# ZMO1950 (Aminotransferase) in Zymomonas mobilis

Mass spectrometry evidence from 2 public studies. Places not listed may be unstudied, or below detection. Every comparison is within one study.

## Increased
  aerobic vs anaerobic growth, rich medium, growth phase, in Zymomonas mobilis ZM4 cells grown in rich medium with glucose: 2.2× (n=3)
  aerobic vs anaerobic growth, rich medium, stationary phase, in Zymomonas mobilis ZM4 cells grown in rich medium with glucose: 3.7× (n=3)
  100% hydrolysate vs minimal medium, in Zymomonas mobilis ZM4 cultures grown anaerobically: 2.4× (n=3)
  0.3 M ethanol vs untreated minimal medium, in Zymomonas mobilis ZM4 cultures grown anaerobically: 1.9× (n=3)
  0.6 M ethanol vs untreated minimal medium, in Zymomonas mobilis ZM4 cultures grown anaerobically: 2.2× (n=3)
  0.8 M ethanol vs untreated minimal medium, in Zymomonas mobilis ZM4 cultures grown anaerobically: 2.1× (n=3)